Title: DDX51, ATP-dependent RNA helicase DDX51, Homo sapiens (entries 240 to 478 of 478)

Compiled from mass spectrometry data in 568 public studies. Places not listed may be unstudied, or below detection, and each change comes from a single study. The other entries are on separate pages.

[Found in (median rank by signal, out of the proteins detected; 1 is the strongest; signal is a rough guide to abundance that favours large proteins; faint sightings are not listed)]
- SEM cells — #3900 of 8100 (1 study)
- HepAD38 cells — #2900 of 4400 (1 study)
- lung — #4300 of 9800 (2 studies)
- TT cells — #3900 of 8100 (1 study)
- GP2d cells — #3500 of 6200 (1 study)
- iPSC-derived cardiomyocytes — #4100 of 8600 (2 studies, 3800 to 4300)
- SET-2 cells — #3400 of 5900 (1 study)
- THP-1 macrophages — #3300 of 5600 (3 studies, 3200 to 3600)
- EGI-1 cells — #3400 of 5800 (1 study)
- PC-3 cells — #3700 of 6900 (7 studies, 2700 to 5100)
- Ewing sarcoma xenograft tumors (Homo sapiens with Mus musculus) — #3300 of 5600 (1 study)
- DKFZ-BT66 cells — #3400 of 5700 (1 study)
- HFFF-TERT fibroblasts (Homo sapiens with human cytomegalovirus) — #3400 of 5800 (1 study)
- hTERT RPE-1 cells — #4000 of 7800 (2 studies, 3800 to 4100)
- Calu-3 cells — #3900 of 7400 (2 studies, 3100 to 4800)
- synovial fibroblasts — #3500 of 6000 (1 study)
- cervical squamous cell carcinoma cells — #3700 of 6300 (1 study)
- SKM-1 cells — #3600 of 6000 (1 study)
- lentoid bodies — #4300 of 8700 (1 study)
- HFFF-TERT fibroblasts (Homo sapiens with Human betaherpesvirus 5) — #4100 of 7800 (1 study)
- glioblastoma cells — #3900 of 7200 (3 studies, 3800 to 6100)
- LNCaP cells — #3800 of 6600 (3 studies, 3700 to 4300)
- HCT-15 cells — #3600 of 5900 (2 studies, 2900 to 4200)
- QBI-293 cells — #3900 of 7000 (1 study)
- medulloblastoma tumor — #4200 of 8300 (1 study)
- CD8+ CAR-T cells — #3700 of 6400 (1 study)
- HUVEC — #4300 of 8500 (3 studies, 3700 to 4800)
- NCI-H2030 cells — #3500 of 5600 (2 studies, 3100 to 3900)
- cholangiocytes — #4100 of 7500 (1 study)
- retinal pigment epithelium — #4000 of 7100 (1 study)
- BT-474 cells — #3700 of 6100 (3 studies, 2200 to 3900)
- ovarian clear cell carcinoma cells — #3700 of 6100 (1 study)
- A549 cells (Homo sapiens with Influenza B virus) — #3500 of 5300 (1 study)
- CD4+ CAR-T cells — #3400 of 5100 (1 study)
- A375R cells — #3600 of 5600 (1 study)
- LNCaP AI cells — #3900 of 6700 (1 study)
- naive T cells — #3500 of 5400 (1 study)
- iPSC-derived macrophages — #4600 of 9100 (1 study)
- brain endothelial cells — #4400 of 8500 (1 study)
- tumor — #3800 of 6200 (1 study)
- PNT1A cells — #3500 of 5300 (1 study)
- low-grade serous ovarian carcinoma cell lines — #3500 of 5500 (1 study)
- A549-ACE2 cells — #3600 of 5700 (3 studies, 2600 to 3700)
- foreskin fibroblasts — #4100 of 7200 (1 study)
- A549-ACE2 cells (Homo sapiens with Severe acute respiratory syndrome coronavirus 2) — #3700 of 5700 (3 studies, 2600 to 3800)
- HFFF-TERT fibroblasts — #4000 of 6900 (2 studies, 3800 to 4300)
- Ewing sarcoma cells — #4200 of 7300 (1 study)
- mesenchymal stem cells — #4000 of 6900 (2 studies, 3900 to 4200)
- Hs 578T cells — #3700 of 5600 (2 studies, 3600 to 3700)
- fibroblasts — #4200 of 7300 (3 studies, 3300 to 4300)
- valve interstitial cells — #4300 of 7600 (1 study)
- A549-ACE2 cells (Homo sapiens with Severe acute respiratory syndrome-related coronavirus) — #3700 of 5700 (1 study)
- HEK293T cells (Homo sapiens with Severe acute respiratory syndrome coronavirus 2) — #3600 of 5200 (1 study)
- aortic endothelial cells — #4600 of 8600 (1 study)
- fibroblasts (Homo sapiens with Murine respirovirus) — #4300 of 7300 (1 study)
- HFFF-TERT fibroblasts (Homo sapiens with Vaccinia virus) — #4200 of 6900 (2 studies, 3800 to 4500)
- skin organoid epidermis — #4200 of 7100 (1 study)
- ovarian tumor — #4500 of 8100 (2 studies, 4300 to 4800)
- PANC-1 cells — #4500 of 7800 (3 studies, 4400 to 4600)
- kidney tubular epithelial cells — #4800 of 9200 (1 study)
- AMO-1 cells — #3700 of 5300 (1 study)
- DAOY cells — #4200 of 7000 (1 study)
- NCI-H660 cells — #4900 of 9500 (1 study)
- breast — #4100 of 6600 (2 studies, 3500 to 4700)
- Merkel cell carcinoma xenograft tumor (Homo sapiens with Mus musculus) — #5200 of 11000 (1 study)
- memory T cells — #3800 of 5500 (1 study)
- SKOV3-IP1 cells — #4000 of 6300 (1 study)
- hepatic stellate cells — #4100 of 6400 (1 study)
- colon cancer cells — #4000 of 6100 (1 study)
- jejunal enteroids — #4200 of 6700 (1 study)
- BJ-5ta cells — #4100 of 6400 (1 study)
- bone marrow plasma cells — #4000 of 5900 (1 study)
- lung endothelial cells — #4800 of 8500 (1 study)
- lymphoma cell lines — #4900 of 9100 (1 study)
- WM239A cells — #4400 of 7200 (1 study)
- medulloblastoma — #4600 of 7700 (2 studies, 4100 to 5000)
- NCI-H292 cells — #4000 of 6000 (1 study)
- osteosarcoma cells — #4500 of 7100 (1 study)
- cancer-associated fibroblasts — #4200 of 6400 (1 study)
- OECM-1 cells — #4400 of 6700 (1 study)
- urothelial cells — #4600 of 7500 (1 study)
- kidney endothelial cells — #4900 of 8500 (1 study)
- urothelial cells (Homo sapiens with BK polyomavirus) — #4700 of 7500 (1 study)
- bone marrow mesenchymal stem cells — #4600 of 7100 (1 study)
- giant cell tumor of bone cells — #4600 of 7000 (1 study)
- Ishikawa cells — #4500 of 6800 (1 study)
- pericytes — #4500 of 6500 (1 study)
- glioma stem cells — #5100 of 8500 (2 studies, 4900 to 5300)
- IMR-90 cells — #4800 of 7500 (1 study)
- pericytes (Homo sapiens with Human immunodeficiency virus 1 with Severe acute respiratory syndrome coronavirus 2) — #4500 of 6500 (1 study)
- pericytes (Homo sapiens with Severe acute respiratory syndrome coronavirus 2) — #4500 of 6500 (1 study)
- osteoblasts — #4800 of 7100 (1 study)
- colorectal tumor — #5100 of 8000 (2 studies, 4300 to 6000)
- liver endothelial cells — #5300 of 8400 (1 study)
- cardiac endothelial cells — #5300 of 8400 (1 study)
- EBC-1 cells — #4900 of 7100 (1 study)
- renal proximal tubular epithelial cells (Homo sapiens with BK polyomavirus) — #5000 of 7500 (1 study)
- renal proximal tubular epithelial cells — #5000 of 7500 (1 study)
- articular chondrocytes — #4900 of 7200 (1 study)
- iPSC-derived dopaminergic neurons — #5400 of 8800 (1 study)
- LM2 cells — #5000 of 7400 (1 study)
- blood outgrowth endothelial cells — #5400 of 8300 (1 study)
- induced neurons — #5200 of 7600 (3 studies, 3800 to 5300)
- iPSC-derived astrocytes (Homo sapiens with JC polyomavirus) — #5200 of 7600 (1 study)
- endothelial colony forming cells — #5600 of 8300 (1 study)

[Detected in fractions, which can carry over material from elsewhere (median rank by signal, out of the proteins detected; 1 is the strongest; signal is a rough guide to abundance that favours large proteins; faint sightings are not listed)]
- RPE1 cells, chromatin — #300 of 4600 (1 study)
- HCT116 cells, nucleoli — #250 of 970 (1 study)
- HEK293 cells, chromatin — #540 of 4500 (1 study)
- H1299 cells, nuclear inclusions — #530 of 3300 (1 study)
- HEK293 cells, Sarkosyl-soluble fraction — #690 of 3300 (1 study)
- KBM-7 cells, chromatin — #700 of 3200 (1 study)
- HAP1 cells, nucleus — #620 of 2400 (1 study)
- U2OS cells, chromatin — #950 of 4400 (2 studies, 590 to 1300)
- foreskin fibroblasts, nucleus — #1100 of 4500 (1 study)
- Huh7 cells, nucleus — #1100 of 4200 (1 study)
- HEK293F cells, nucleus — #1400 of 5100 (1 study)

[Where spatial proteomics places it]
- nucleus — U2OS cells, NCI-H1568 cells, NCI-H1975 cells, NCI-H2009 cells, NCI-H727 cells, Flp-In 293 cells, SGBS adipocytes, iNeurons, CFBE41o- cells
- nucleus, including nucleolus — HCC827 cells, MCF7 cells, NCI-H322 cells, U251 cells

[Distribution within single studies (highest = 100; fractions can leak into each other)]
- HCC2157 cells 100, HCC1599 cells 74, MDA-MB-468 cells 58, MDA-MB-231 cells 54, down to HCC1937 cells 45
- KOPN-8 cells cell surface 100, BEL-1 cells cell surface 90, RS4;11 cells cell surface 69, BV-173 cells cell surface 60, down to EBV B lymphoblastoid cells cell surface 19
- HL-60 cells 100, SIG-M5 cells 85, PLB-985 cells 83, KG-1 cells 75, down to SKM-1 cells 29
- A375 cells 100, SK-MEL-3 cells 92, G-361 cells 90, RPMI-7951 cells 78, down to SK-MEL-1 cells 47
- KYSE-270 cells 100, SU.86.86 cells 64, COR-L24 cells 31, TT cells 23
- induced pluripotent stem cells 100, iPSC-derived endothelial cells 31, HUVEC 28
- Jurkat cells 100, HEK293T cells 79, CAL-33 cells 49, SK-N-AS cells 45
- HuH-1 cells 100, HuH-6 cells 87, HLE cells 65, PH5CH hepatocytes 59, down to SNU-387 cells 30
- Jurkat cells 100, BLM cells 64, K562 cells 62, SK-MEL-2 cells 56, down to NCI-H2030 cells 39
- AsPC-1 cells 100, MIA PaCa-2 cells 46, HPAC cells 29, PANC-1 cells 20, down to Panc 10.05 cells 15
- HuH-1 cells 100, Huh-6 cells 86, HLE cells 65, PH5CM-LTb1 cells 64, down to SNU-387 cells 30

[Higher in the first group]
- CR-1-31-B (10 nM, 36 h) vs DMSO [BRAF-inhibitor-resistant human A375R melanoma cells selected with PLX4032]: 1.6-fold (n=4)
- EBV infection (2 days) vs uninfected [primary B cells isolated from human peripheral blood and cultured]: 1.4-fold (n=3)
- EBV infection (4 days) vs uninfected [primary B cells isolated from human peripheral blood and cultured]: 1.8-fold (n=3)
- EBV infection (7 days) vs uninfected [primary B cells isolated from human peripheral blood and cultured]: 1.7-fold (n=3)
- EBV infection (14 days) vs uninfected [primary B cells isolated from human peripheral blood and cultured]: 1.4-fold (n=3)
- invasive carcinoma vs FOXJ1-negative epithelium [laser-microdissected epithelial cells from human fallopian tube lesions and high-grade serous carcinoma]: 1.8-fold (n=6)
- heat shock vs control [crude chromatin fraction of human HEK293 cells]: 1.8-fold (n=3)
- heat shock followed by recovery vs control [crude chromatin fraction of human HEK293 cells]: 1.6-fold (n=3)
- cPDS vs untreated [human HEK293T cells]: 1.7-fold (n=5)
- narciclasine (24 h) vs DMSO [human HMC3 microglial cells]: 1.6-fold (n=3)
- iPSC 201B7 vs parental dermal fibroblasts [human induced pluripotent stem cells 201B7 vs human dermal fibroblasts HDF1388 in culture]: 2.6-fold (n=3)
- large cell neuroendocrine carcinoma vs adenocarcinoma [early-stage non-small cell lung cancer tumours]: 1.3-fold (n=10)
- long-term zinc treatment vs untreated [human PC-3 prostate cancer cells]: 1.6-fold (n=3)
- retinoic acid in 10% FBS for 6 days vs undifferentiated [human SH-SY5Y neuroblastoma cells]: 2.5-fold (n=3)
- retinoic acid then retinoic acid plus TPA in 10% FBS for 6 days vs undifferentiated [human SH-SY5Y neuroblastoma cells]: 2.4-fold (n=3)
- retinoic acid in 3% FBS for 6 days vs undifferentiated [human SH-SY5Y neuroblastoma cells]: 2.1-fold (n=3)
- retinoic acid then retinoic acid plus TPA in 3% FBS for 6 days vs undifferentiated [human SH-SY5Y neuroblastoma cells]: 1.6-fold (n=3)
- CPSF6 knockdown vs non-silencing control, both at 37 °C [human U-2 OS osteosarcoma cells]: 1.6-fold (n=4)

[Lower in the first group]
- auranofin vs untreated control [human A375 melanoma cells]: 2.3-fold (n=3)
- PR8 virus with NS1 F103/M106 infection vs mock [human A549 cells]: 1.6-fold (n=6)
- 24 h after induction vs uninduced, both DMSO vehicle [chromatin fraction of human BLaER1 cells]: 2.8-fold (n=3)
- doxycycline-induced EWSR1-FLI1 knockdown vs untreated [human EW-7 Ewing sarcoma cells with doxycycline-inducible EWSR1-FLI1 shRNA]: 1.6-fold (n=3)
- gefitinib-resistant HCC827/GR vs parental HCC827 [human HCC827 lung adenocarcinoma cells]: 1.5-fold (n=3)
- Httex1 72Q vs Httex1 16Q [urea-soluble insoluble fraction of human HEK293 cells transfected with huntingtin exon 1 constructs]: 3.5-fold (n=3)
- MRPS27 knockout vs wild type [human HEK293 cells]: quantified only in wild-type (n=4)
- chronic heat stress 39 °C for 1 day vs 37 °C, wild type [human HEK293T cells]: 1.5-fold (n=3)
- chronic heat stress 39 °C for 4 days vs 37 °C, wild type [human HEK293T cells]: 2-fold (n=3)
- chronic heat stress 39 °C for 1 day vs 37 °C, Hsp90α knockout [human HEK293T cells]: 1.6-fold (n=3)
- chronic heat stress 39 °C for 4 days vs 37 °C, Hsp90α knockout [human HEK293T cells]: 4.6-fold (n=3); this study has 2 more such comparisons
- 14 days on 3D PDMS scaffolds vs day 0 [CD34-positive hematopoietic stem cells from mobilized peripheral blood of healthy donors, expanded in vitro]: 1.6-fold (n=4)
- day 11 vs day 7 of culture [human hematopoietic stem cells cultured ex vivo]: quantified only in Day 7 (n=4)
- sodium butyrate (0.5 mM, 5 days) vs undifferentiated [human HL-60 clone 15 cells]: 2.1-fold (n=4)
- PSTK knockout vs wild type, both treated with BSO [human HT-1080 cells]: 1.7-fold (n=5)
- DMAG-17 (3 days) vs untreated [proliferative early-passage human IMR90 lung fibroblasts]: 1.7-fold (n=3)
- serum starvation (0.01% FBS, 1 day) vs complete medium [proliferative early-passage human IMR90 lung fibroblasts]: 1.6-fold (n=3)
- induced hepatocytes vs iPSCs, both control [induced hepatocytes differentiated from human iPSCs in culture vs human induced pluripotent stem cells]: 1.9-fold (n=5)
- Ngn2-induced neurons (18 days) vs hiPSCs [human hiPSC-derived Ngn2-induced neurons vs human hiPSCs]: 2.8-fold (n=2)
- day 1 vs day 0 of neuronal differentiation [H9 human embryonic stem cells differentiating into induced neurons by NGN2 induction]: 1.6-fold (n=2)
- day 2 vs day 0 of neuronal differentiation [H9 human embryonic stem cells differentiating into induced neurons by NGN2 induction]: 1.9-fold (n=2)
- day 4 vs day 0 of neuronal differentiation [H9 human embryonic stem cells differentiating into induced neurons by NGN2 induction]: 1.7-fold (n=2)
- day 6 vs day 0 of neuronal differentiation [H9 human embryonic stem cells differentiating into induced neurons by NGN2 induction]: 1.9-fold (n=2); this study has 3 more such comparisons
- ATG12 knockout vs wild type [human H9 embryonic stem cell-derived induced neurons at day 20 of differentiation]: 1.3-fold (n=4)
- day 7 of neuronal induction vs undifferentiated iPSCs [human iPSC-derived cells carrying doxycycline-inducible NGN2, cultured feeder-free]: 2.9-fold (n=3)
- day 14 of neuronal induction vs undifferentiated iPSCs [human iPSC-derived cells carrying doxycycline-inducible NGN2, cultured feeder-free]: 3-fold (n=3)
- day 60 vs day 5 of maturation, cTnC D65A mutant [human iPSC-derived cardiomyocytes]: 2.4-fold (n=3)
- iPSC-derived endothelial cells (day 21) vs undifferentiated iPSCs [human iPSC-derived endothelial cells vs human induced pluripotent stem cells]: 3-fold (n=3)
- day 17 of differentiation vs day 0 [human induced pluripotent stem cells differentiated into keratinocytes in culture]: 2.2-fold (n=5)
- day 7 of neuronal differentiation vs undifferentiated iPSCs [human KOLF2.1J iPSCs differentiated into neurons in culture]: 1.9-fold (n=5)
- day 10 of neuronal differentiation vs undifferentiated iPSCs [human KOLF2.1J iPSCs differentiated into neurons in culture]: 3-fold (n=5)
- day 14 of neuronal differentiation vs undifferentiated iPSCs [human KOLF2.1J iPSCs differentiated into neurons in culture]: 3.4-fold (n=5)
- day 21 of neuronal differentiation vs undifferentiated iPSCs [human KOLF2.1J iPSCs differentiated into neurons in culture]: 3.7-fold (n=5)
- day 28 of neuronal differentiation vs undifferentiated iPSCs [human KOLF2.1J iPSCs differentiated into neurons in culture]: 4.7-fold (n=5)
- day 4 of differentiation vs day 0 iPSCs [human Ff-I01 iPSCs differentiated into hepatocyte-like cells in 2D culture]: 1.4-fold (n=2)
- day 13 of differentiation vs day 0 iPSCs [human Ff-I01 iPSCs differentiated into hepatocyte-like cells in 2D culture]: 1.5-fold (n=3)
- apical-out suspension culture vs Matrigel culture, both in differentiation medium for 6 days [human jejunal enteroids derived from adult stem cells]: 3.1-fold (n=4)
- heat shock (1 h recovery) vs mock shock [NP-40-soluble proteins of human K562 cells]: 1.4-fold (n=3)
- heat shock (2 h recovery) vs mock shock [NP-40-soluble proteins of human K562 cells]: 1.4-fold (n=3)
- ATP6V1E1 knockdown vs non-targeting control [lysosomes isolated by Lyso-IP from human K562 CRISPRi cells (total lysosomal extract)]: 2.8-fold (n=3)
- LNCaP prostate cancer cells vs benign RWPE-1 cells, both in MEM [human LNCaP prostate cancer cells vs human RWPE-1 benign prostate epithelial cells]: 1.6-fold (n=3)
- 10 nM R1881 vs ethanol vehicle [human LNCaP cells grown in charcoal-stripped serum medium]: 1.9-fold (n=3)
- day 15 of differentiation vs day 0, wild type [human LUHMES cells differentiated towards neurons in culture]: 4-fold (n=3)
- TGF-β1 (10 days) vs untreated [human MCF10A cells]: 1.3-fold (n=2)
- co-culture with neural progenitor cells vs spheroids alone [human MCF-7 breast cancer cells FACS-sorted from 3D spheroids]: 1.7-fold (n=4)
- long-term estrogen-deprived (LTED) vs parental, both serum-starved and unstimulated [human MCF7 breast cancer cells]: 1.5-fold (n=3)
- cisplatin-resistant vs cisplatin-sensitive [human MDA-MB-231 triple-negative breast cancer cells]: 1.5-fold (n=3)
- palbociclib (7 days) vs DMSO, in serum-containing medium [human MDA-MB-231 breast cancer cells]: 1.6-fold (n=2)
- palbociclib (7 days) vs DMSO, serum-free medium for the last 24 h [human MDA-MB-231 breast cancer cells]: 1.5-fold (n=3)
- ONECUT2 induction with doxycycline vs uninduced [human NCI-H510 small cell lung cancer cells with doxycycline-inducible ONECUT2]: 1.6-fold (n=4)
- 5 uM brequinar (7 days) vs DMSO [human PaTu-8902 pancreatic cancer cells]: 1.5-fold (n=3)
- PC3 prostate cancer cells vs benign RWPE-1 cells, both in MEM [human PC3 prostate cancer cells vs human RWPE-1 benign prostate epithelial cells]: 2.4-fold (n=3)
- STAU1 knockdown vs control [human RD embryonal rhabdomyosarcoma cells]: 1.8-fold (n=3)
- day 3 vs day 0 of neuronal induction, 2D culture [human ReNcell neural stem cells differentiated into neurons]: 1.9-fold (n=2)
- day 8 vs day 0 of neuronal induction, 2D culture [human ReNcell neural stem cells differentiated into neurons]: 2-fold (n=2)
- day 18 vs day 0 of neuronal induction, 2D culture [human ReNcell neural stem cells differentiated into neurons]: 1.9-fold (n=2)
- palbociclib 6 days vs 2 days [human RPE1 cells arrested in G1 with palbociclib]: 1.4-fold (n=3)
- palbociclib alone (enlarged) vs palbociclib plus Torin1 for 6 days [human RPE1 cells arrested in G1 with palbociclib]: 1.5-fold (n=3)
- FT671 vs DMSO, undifferentiated [human SH-SY5Y neuroblastoma cells]: 1.9-fold (n=3)
- 1 nM R1881 for 28 h vs DMSO [human VCaP prostate cancer cells after 2 days in hormone-deprived medium]: 1.5-fold (n=3)
- aging vs control [human WI-38 fibroblast cells]: 1.7-fold

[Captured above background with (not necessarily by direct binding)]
- 3xFLAG-AMBRA1 pull-down vs 3xFLAG alone, both with pevonedistat [anti-FLAG pull-downs from human CHLA-06 atypical teratoid rhabdoid tumor cells]: 2.1-fold (n=5)
- PIH1D1 BioID vs EGFP BioID, with FBS [streptavidin pull-downs of BioID-labelled proteins from human Flp-In T-REx 293 cells]: quantified only in PIH1D1 FBS (n=3)
- ADAR1 p110 wild-type bait vs GFP control bait, no interferon [tagged-bait pull-downs from human Flp-In T-REx 293 cells]: quantified only in p110 WT untreated (n=3)
- ADAR1 p150 wild-type bait vs GFP control bait, no interferon [tagged-bait pull-downs from human Flp-In T-REx 293 cells]: quantified only in p150 WT untreated (n=2)
- ADAR1 p110 wild-type bait vs GFP control bait, interferon treated [tagged-bait pull-downs from human Flp-In T-REx 293 cells]: quantified only in p110 WT IFN (n=3)
- ADAR1 p150 wild-type bait vs GFP control bait, interferon treated [tagged-bait pull-downs from human Flp-In T-REx 293 cells]: quantified only in p150 WT IFN (n=3)
- anti-IGF2BP3 pull-down with RNase wash vs control IgG, DMSO vehicle [anti-IGF2BP3 or control IgG immunoprecipitates from human HCT116 cells]: 34-fold (n=3)
- AMP-Rlig1 pull-down vs bead control, unstressed cells [pull-downs with recombinant AMP-Rlig1 from lysates of human HEK293 Rlig1-knockout cells vs pull-downs with beads alone from lysates of human HEK293 Rlig1-knockout cells]: quantified only in AMP-Rlig1 (n=3)
- K57A-Rlig1 pull-down vs bead control, unstressed cells [pull-downs with recombinant K57A-Rlig1 from lysates of human HEK293 Rlig1-knockout cells vs pull-downs with beads alone from lysates of human HEK293 Rlig1-knockout cells]: quantified only in K57A-Rlig1 (n=3)
- anti-CCT3 IP vs mock IgG IP, nuclear fraction [pull-downs from the nuclear fraction of DSP-crosslinked human HEK293-F cells]: quantified only in nucleus CCT3 (n=4)
- wild-type eGFP-FUS co-IP vs FLAG-eGFP control co-IP [anti-GFP co-IPs from human HEK293T cells expressing eGFP-tagged proteins]: quantified only in WT FUS (n=3)
- P525L eGFP-FUS co-IP vs FLAG-eGFP control co-IP [anti-GFP co-IPs from human HEK293T cells expressing eGFP-tagged proteins]: quantified only in P525L FUS (n=3)
- HA-FBXO31(ΔF-box, D334N) pull-down vs no-bait control, untreated cells [anti-HA pull-downs from FBXO31-knockout human HEK293T cells expressing HA-FBXO31(ΔF-box, D334N) vs FBXO31-knockout human HEK293T cells without HA-tagged bait, anti-HA pull-downs]: 3.6-fold (n=3)
- His6-Max pull-down vs His6-GFP control pull-down [His6-tagged bait pull-downs on m-IMAC columns from human MCF-7 cell lysate]: 3-fold (n=3, technical repeats)

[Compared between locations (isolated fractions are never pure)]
- nucleus vs cytosol, resting cells [Homo sapiens CD4+ T cells]: 4.9-fold higher (n=3)
- nucleus vs cytoplasm in mock-infected cells [Homo sapiens cultured cells]: 300-fold higher (n=4)
- FOXJ1-positive vs FOXJ1-negative epithelium [laser-microdissected epithelial cells from human fallopian tube lesions and high-grade serous carcinoma]: 1.8-fold lower (n=25)
- fibroblasts vs iPSCs [Homo sapiens]: 1.5-fold lower (n=3)
- foreskin fibroblasts vs HS980 embryonic stem cells [Homo sapiens]: 1.3-fold lower (n=3)
- HCT116 vs HCT15 cells, both with BSA vehicle [Homo sapiens]: 1.5-fold higher (n=6)
- nuclear fraction vs cytoplasmic fraction [Homo sapiens HEK293F cells]: quantified only in nucleus input (n=4)
- HUVECs vs iPSCs [Homo sapiens]: 3.6-fold lower (n=3)
- RKO cells vs iPSCs [Homo sapiens]: 1.3-fold higher (n=3)

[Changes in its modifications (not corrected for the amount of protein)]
- S103 phosphorylation (Q8N8A6): DYRK1B-SFB overexpression (doxycycline, 36 h) vs DYRK1B control line [human RPE1 epithelial cells]: 2-fold higher (n=2)
- S83 phosphorylation (Q8N8A6): cardiac progenitor cell EVs (30 min) vs PBS [human HMEC-1 microvascular endothelial cells]: 1.8-fold higher (n=3)
- S83 phosphorylation (Q8N8A6): calcium ionophore-derived EVs (30 min) vs PBS [human HMEC-1 microvascular endothelial cells]: 1.7-fold higher (n=3)
- S83 phosphorylation (Q8N8A6): activation for 6 h vs unstimulated [human Jurkat T cells]: 1.9-fold higher (n=3)
- S83 phosphorylation (Q8N8A6): okadaic acid vs untreated [human retinal pigment epithelial cells]: 1.3-fold lower (n=3)
- S83 phosphorylation (Q8N8A6): kinase-dead DYRK1A(K188R)-SFB vs wild-type DYRK1A-SFB overexpression [human RPE-1 retinal pigment epithelial cells]: 1.4-fold lower (n=4)
- S83 phosphorylation (Q8N8A6): LB-100 (4 µM, 12 h) vs untreated [human SW-480 colorectal adenocarcinoma cells]: 1.9-fold lower (n=4)
- S83 phosphorylation (Q8N8A6): MRTX1257 (72 h) vs DMSO [human SW837 colorectal cancer cells]: 1.3-fold lower (n=4)